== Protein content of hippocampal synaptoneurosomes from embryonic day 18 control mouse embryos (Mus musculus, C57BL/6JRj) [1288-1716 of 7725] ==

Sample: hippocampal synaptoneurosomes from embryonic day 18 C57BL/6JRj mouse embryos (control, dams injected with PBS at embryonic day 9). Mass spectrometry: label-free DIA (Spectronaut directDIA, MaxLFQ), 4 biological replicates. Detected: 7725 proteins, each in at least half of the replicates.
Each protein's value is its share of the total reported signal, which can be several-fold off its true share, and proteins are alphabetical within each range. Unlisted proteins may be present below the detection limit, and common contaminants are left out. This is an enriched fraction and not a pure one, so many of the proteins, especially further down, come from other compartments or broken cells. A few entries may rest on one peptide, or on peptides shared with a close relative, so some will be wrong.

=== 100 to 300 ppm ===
symbol,usual location
Abat,mitochondrion
Abcb8,mitochondrion
Abcf2,
Abhd10,mitochondrion
Adam10,cell membrane and Golgi
Adgrl1,cell membrane and cell projection
Adh5,cytoplasm
Adrm1,cytoplasm and nucleus
Alg10b,endoplasmic reticulum
Amfr,endoplasmic reticulum
Apex1,nucleus and nucleolus
Arpc2,cytoplasm and cytoskeleton
Arxes1/Arxes2,endoplasmic reticulum
Asah1,lysosome and secreted
Atl1,endoplasmic reticulum and Golgi
Atp2c1,Golgi
Atp6ap1,endoplasmic reticulum and cytoplasmic vesicle
Atp8a1,cytoplasmic vesicle and secretory vesicle
Atraid,nucleus and cell membrane
Atxn2l,membrane and cytoplasm
B3glct,endoplasmic reticulum
Bag6,cytoplasm and cytosol
Bphl,mitochondrion
Bscl2,endoplasmic reticulum and lipid droplet
C1qbp,mitochondrion and nucleus
Cacna2d2,membrane
Cadps,synapse and cytoplasmic vesicle
Camlg,endoplasmic reticulum
Camsap3,cytoplasm and cytoskeleton
Ccar2,nucleus and cytoplasm
Cd47,cell membrane
Cdh4,cell membrane
Celsr3,cell membrane
Ckmt1,mitochondrion
Cnr1,cell membrane and mitochondrion
Coq9,mitochondrion
Csde1,cytoplasm and stress granule
Cul3,nucleus and Golgi
Cycs,mitochondrion
Cyrib,membrane and mitochondrion
Dag1,secreted and extracellular space
Dbnl,cytoplasm and cytoskeleton
Dhcr24,endoplasmic reticulum and Golgi
Dhx29,cytoplasm
Dnajc19,mitochondrion
Dnpep,cytoplasm
Dpp6,cell membrane
Dst,cytoplasm and cytoskeleton
Eif2a,
Eif3j1,cytoplasm
Eif4b,
Eif5a,cytoplasm and nucleus
Elfn2,membrane
Emc3,endoplasmic reticulum
Eml1,cytoplasm and perinuclear region
Enah,cytoplasm and cytoskeleton
Epn1,cytoplasm and cell membrane
Epn2,cytoplasm
Erc2,cytoplasm and synapse
Erp44,endoplasmic reticulum
Exd2,mitochondrion and nucleus
Fam210b,mitochondrion
Fbl,nucleus and nucleolus
Fech,mitochondrion
Gabbr2,cell membrane and postsynaptic cell membrane
Gfm1,mitochondrion
Gfra2,cell membrane
Glrx3,cytoplasm and cytosol
Gphn,postsynaptic cell membrane and cell membrane
Gpsm1,cytoplasm and cytosol
Gramd4,mitochondrion and endoplasmic reticulum
Grb2,nucleus and cytoplasm
Grm5,cell membrane
Gtf2i,cytoplasm and nucleus
Hmox2,microsome membrane and endoplasmic reticulum
Hnrnpd,nucleus and cytoplasm
Homer1,cytoplasm and postsynaptic density
Igf2bp1,nucleus and cytoplasm
Igf2r,Golgi and endosome membrane
Ipo7,cytoplasm and nucleus
Jam3,cell membrane and cell junction
L2hgdh,mitochondrion
Lamp1,lysosome and endosome membrane
Lamtor1,lysosome and late endosome membrane
Lasp1,cytoplasm and cell cortex
Lemd2,nucleus and cytoplasm
Lonp2,peroxisome
Lrch2,
Lrrc47,
Map1a,cytoplasm and cytoskeleton
Map1s,nucleus and cytoplasm
Mblac2,endoplasmic reticulum and cell membrane
Mcam,membrane
Mdga1,cell membrane
Mfge8,membrane and secreted
Mmd2,Golgi
Mpdu1,membrane
Mrpl10,mitochondrion
Mrpl11,mitochondrion
Mrpl13,mitochondrion
Mrpl15,mitochondrion
Mrpl28,mitochondrion
Mrpl38,mitochondrion
Mrpl53,mitochondrion
Mrpl58,mitochondrion
Mrps22,mitochondrion
Mrps28,mitochondrion
Mrps5,mitochondrion
Mthfd1l,mitochondrion
Nacad,cytoplasm and nucleus
Naxd,mitochondrion
Ndrg2,cytoplasm and perinuclear region
Ndufa13,mitochondrion and nucleus
Ndufa7,mitochondrion
Ndufaf3,nucleus and mitochondrion
Ndufs5,mitochondrion
Nif3l1,cytoplasm and nucleus
Nme3,mitochondrion and cytoplasm
Nradd,cell membrane and nucleus
Nrxn2,presynaptic cell membrane
Oga,cytoplasm and nucleus
Ola1,cytoplasm and nucleus
Otub1,cytoplasm
Pak1,cytoplasm and cell junction
Pcdhb14,cell membrane
Pcdhga4,cell membrane
Pfdn2,nucleus and cytoplasm
Pigs,endoplasmic reticulum
Pitpnb,Golgi and endoplasmic reticulum
Ppfia2,cytoplasm and cell surface
Ppox,mitochondrion
Ppp1r12a,cytoplasm and cytoskeleton
Ppp2r2a,
Prmt8,cell membrane
Prrt1,cell membrane and synapse
Psmb3,cytoplasm and nucleus
Psmc3,cytoplasm and nucleus
Psmc6,cytoplasm and nucleus
Psmd7,
Ptrh2,mitochondrion
Rab21,endoplasmic reticulum and Golgi
Rab24,cytoplasm and cytosol
Rab33b,Golgi and preautophagosomal structure membrane
Rab9b,cell membrane and cytoplasmic vesicle
Rap2c,cytoplasm and recycling endosome membrane
Rars2,mitochondrion
Rcn3,endoplasmic reticulum
Rhot2,mitochondrion
Rpl32,cytoplasm
Rpl36,cytoplasm and cytosol
Rps10,cytoplasm and nucleus
Rras2,cell membrane and Golgi
Sar1b,endoplasmic reticulum and Golgi
Scamp3,membrane
Scamp4,membrane
Sco1,mitochondrion
Scrn1,cytoplasm
Sdhaf1,mitochondrion
Sec23a,cytoplasmic vesicle and copii-coated vesicle membrane
Sema3c,secreted
Serinc2,cell membrane
Sgpl1,endoplasmic reticulum
Sh3bgrl3,cytoplasm and cytosol
Slc12a5,cell membrane and cell projection
Slc39a10,cell membrane and apical cell membrane
Smim20,mitochondrion and secreted
Snca,cytoplasm and membrane
Snrpd3,cytoplasm and cytosol
Snx27,early endosome membrane and cytoplasm
Spcs3,endoplasmic reticulum
Srp68,cytoplasm and nucleus
Srprb,endoplasmic reticulum
Ssr3,endoplasmic reticulum
Ssr4,endoplasmic reticulum
St13,cytoplasm
Strn,cytoplasm and membrane
Tbc1d24,cell membrane and cytoplasm
Thy1,cell membrane
Tmem167a,Golgi
Tmem65,cell membrane and mitochondrion
Tomm40l,mitochondrion
Top2b,nucleus and nucleolus
Tpd52l2,
Tsg101,cytoplasm and early endosome membrane
Tusc3,endoplasmic reticulum
U2af2,nucleus
Uts2,secreted
Vamp7,cytoplasmic vesicle and secretory vesicle membrane
Vma21,endoplasmic reticulum and cytoplasmic vesicle
Yipf3,cell membrane and Golgi
Znf618,nucleus and chromosome

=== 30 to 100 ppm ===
gene name,usual location
Abce1,cytoplasm and mitochondrion
Abi2,cell projection and lamellipodium
Acaca,cytoplasm and cytosol
Adck1,mitochondrion
Adgrl3,cell membrane and postsynaptic cell membrane
Adpgk,secreted
Agfg1,nucleus and cytoplasmic vesicle
Ago2,cytoplasm and p-body
Agps,peroxisome
Agrn,synapse and cell membrane
Ahcyl2,cytoplasm and microsome
Aimp1,nucleus and cytoplasm
Akap12,cytoplasm and cytoskeleton
Alyref,nucleus and cytoplasm
Ampd2,
Ank2,cytoplasm and cytoskeleton
Anxa6,cytoplasm and melanosome
Aplp1,cell membrane and cytoplasm
Arhgef2,cytoplasm and cytoskeleton
Arl3,Golgi and cytoplasm
Ascc3,nucleus and cytoplasm
Atp2a1,endoplasmic reticulum and sarcoplasmic reticulum membrane
Atp6v1c1,cytoplasmic vesicle and secretory vesicle
Atp8a2,membrane and Golgi
Atp9b,Golgi
Banf1,nucleus and chromosome
Bcap31,endoplasmic reticulum
Bcr,postsynaptic density and cell projection
Bnip3l,nucleus and endoplasmic reticulum
Btf3l4,
Camk2g,sarcoplasmic reticulum membrane
Cbr4,mitochondrion
Ccdc51,mitochondrion
Cdc42bpb,cytoplasm and cell membrane
Cebpzos,mitochondrion
Chp1,nucleus and cytoplasm
Clip3,cell membrane and cytoplasm
Clstn1,postsynaptic cell membrane and endoplasmic reticulum
Cmtm4,membrane
Cnrip1,
Coa7,mitochondrion
Comt,cytoplasm and cell membrane
Cops2,cytoplasm and nucleus
Cops3,cytoplasm and nucleus
Cops8,cytoplasm and nucleus
Coro1b,cytoplasm and cytoskeleton
Cpsf6,nucleus and nucleoplasm
Cracd,cytoplasm and cytosol
Cse1l,cytoplasm and nucleus
Csnk2a1,nucleus
Cspg4,cell membrane and apical cell membrane
Ctbp1,cytoplasm and nucleus
Cul5,nucleus
Cyb5r1,membrane
Cyfip2,cytoplasm and nucleus
Dap3,mitochondrion
Dctn4,cytoplasm and cytoskeleton
Dhrs13,secreted
Dhrs7b,endoplasmic reticulum
Dhx15,nucleus and nucleolus
Dhx57,
Dlg1,cell membrane and basolateral cell membrane
Dnaja1,membrane and cytoplasm
Dnajc3,endoplasmic reticulum
Dpy19l1,endoplasmic reticulum
Dzip3,cytoplasm
Ech1,mitochondrion and peroxisome
Eci2,mitochondrion and peroxisome
Eif1a,cytoplasm
Eif2s2,cytoplasm and cytosol
Eif2s3x,cytoplasm and cytosol
Eif3h,cytoplasm
Eif4h,cytoplasm and perinuclear region
Eif5,cytoplasm
Elavl3,
Eloc,nucleus
Elp2,cytoplasm and nucleus
Epb41l2,cytoplasm and cytoskeleton
Ephx1,microsome membrane and endoplasmic reticulum
Exoc3,cytoplasm and perinuclear region
Exoc4,midbody and midbody ring
Exosc7,nucleus and nucleolus
Farsb,cytoplasm
Fbxl20,cytoplasm
Fkbp9,endoplasmic reticulum
Flnc,cytoplasm and membrane
Ftl1,cytoplasm and cytoplasmic vesicle
Gcn1,cytoplasm
Git2,
Glod4,mitochondrion
Glrx5,mitochondrion
Gnaz,membrane
Got1,cytoplasm
Gstm5,cytoplasm
Gstp1,cytoplasm and mitochondrion
H1-0,nucleus and chromosome
Hmgb1,nucleus and cytoplasm
Hnrnpa3,nucleus
Hnrnpl,nucleus and nucleoplasm
Hspa13,microsome and endoplasmic reticulum
Htra2,mitochondrion
Ide,cytoplasm and cytosol
Igfbp5,secreted and cytoplasm
Ilf2,nucleus and nucleolus
Impa1,cytoplasm
Irgq,lysosome and cytoplasmic vesicle
Itfg1,secreted and membrane
Itgav,cell membrane and cell junction
Khsrp,nucleus and cytoplasm
Letmd1,mitochondrion and nucleus
Lingo1,cell membrane
Lpcat1,endoplasmic reticulum and Golgi
Lsm3,nucleus
M6pr,lysosome
Magi2,cytoplasm and late endosome
Maip1,mitochondrion
Map6,cytoplasm and cytoskeleton
Mapk3,cytoplasm and nucleus
Mapre2,cytoplasm and cytoskeleton
Mars1,cytoplasm and cytosol
Mboat7,endoplasmic reticulum
Mcur1,mitochondrion
Mfn1,mitochondrion
Micu1,mitochondrion
Mmut,mitochondrion and cytoplasm
Mob4,cytoplasm and perinuclear region
Mras,cell membrane
Mrpl34,mitochondrion
Mrpl48,mitochondrion
Mrps15,mitochondrion
Mrps7,mitochondrion
Mtcl1,lateral cell membrane and apical cell membrane
Mtcl2,secreted and cytoplasm
Mthfd1,cytoplasm
Mycbp2,nucleus and cell projection
Napg,membrane and Golgi
Nars1,cytoplasm
Nasp,cytoplasm and nucleus
Nav1,cytoplasm and cytoskeleton
Ndufa11,mitochondrion
Nectin2,cell membrane
Nefm,cytoplasm and cytoskeleton
Nfs1,mitochondrion
Npc1,late endosome membrane and lysosome
Nrxn3,presynaptic cell membrane
Ogfr,cytoplasm and nucleus
Os9,endoplasmic reticulum
Parl,mitochondrion and nucleus
Pcdh8,cell membrane and cell projection
Pck2,mitochondrion
Pde2a,cytoplasm and mitochondrion
Pdp1,mitochondrion
Pea15,cytoplasm
Pgm1,cytoplasm
Plppr4,postsynaptic density membrane
Plscr3,mitochondrion and nucleus
Pnpt1,cytoplasm and mitochondrion
Ppp2ca,cytoplasm and nucleus
Prkar2a,cytoplasm and cell membrane
Prmt1,nucleus and nucleoplasm
Psmd9,
Psme2,
Ptpn1,endoplasmic reticulum
Ptpn9,cytoplasm
Ptprg,membrane
Q8C3W1,cytoplasm
Q9CYS6,
Rab9a,cell membrane and endoplasmic reticulum
Rbm14,nucleus and nucleolus
Rgma,cell membrane
Rhbdd1,endoplasmic reticulum and mitochondrion
Rin3,cytoplasm and cytoplasmic vesicle
Rmdn3,mitochondrion and cytoplasm
Rnf185,mitochondrion and endoplasmic reticulum
Rpl37a,cytoplasm
Rps24,cytoplasm and nucleus
Scrib,cell membrane and cell junction
Septin2,cytoplasm and cytoskeleton
Serinc1,endoplasmic reticulum
Sez6l2,cell membrane and endoplasmic reticulum
Shtn1,perikaryon and cell projection
Slc22a17,cell membrane and vacuole
Slc25a18,mitochondrion
Slc25a24,mitochondrion
Slc6a1,cell membrane and presynapse
Slc8a2,cell membrane and basolateral cell membrane
Smc1a,nucleus and chromosome
Smdt1,mitochondrion
Snap29,cytoplasm and Golgi
Snx12,membrane
Snx16,early endosome membrane and late endosome membrane
Snx2,early endosome membrane and cell projection
Spag9,cytoplasm and perinuclear region
Spg7,mitochondrion
Sqle,microsome membrane and endoplasmic reticulum
Srgap3,
Srp54,nucleus and cytoplasm
Srsf1,cytoplasm and nucleus
Ssb,nucleus
Stard13,cytoplasm and membrane
Strn4,cytoplasm and membrane
Stub1,cytoplasm and nucleus
Stx5,endoplasmic reticulum and Golgi
Sugt1,cytoplasm and nucleus
Surf1,mitochondrion
Syngr1,cytoplasmic vesicle and secretory vesicle
Synj1,cytoplasm and perinuclear region
Syt11,cytoplasmic vesicle membrane and perikaryon
Tars1,cytoplasm
Tars2,mitochondrion
Tbc1d10b,cytoplasm
Tbca,cytoplasm and cytoskeleton
Tfrc,cell membrane and melanosome
Them4,cell membrane and cell projection
Timm23,mitochondrion
Tjp1,cell membrane and cell junction
Tmem109,nucleus and endoplasmic reticulum
Tmem258,membrane and endoplasmic reticulum
Tmem63b,cell membrane and endoplasmic reticulum
Tmx3,endoplasmic reticulum
Tpm1,cytoplasm and cytoskeleton
Tsc22d1,cytoplasm and nucleus
Ttc3,nucleus and cytoplasm
Twf1,cytoplasm and cytoskeleton
Uba2,cytoplasm and nucleus
Ube3a,cytoplasm and nucleus
Ubl4a,cytoplasm and cytosol
Ubr4,cytoplasm and cytoskeleton
Uqcc3,mitochondrion
Vangl2,cell membrane
Vbp1,cytoplasm and nucleus
Vps29,cytoplasm and membrane
Vps4a,late endosome membrane and midbody
Wdr77,nucleus and cytoplasm
Yipf5,Golgi and cytoplasmic vesicle
Zfpl1,Golgi
Zmpste24,endoplasmic reticulum and nucleus
Znf414,nucleus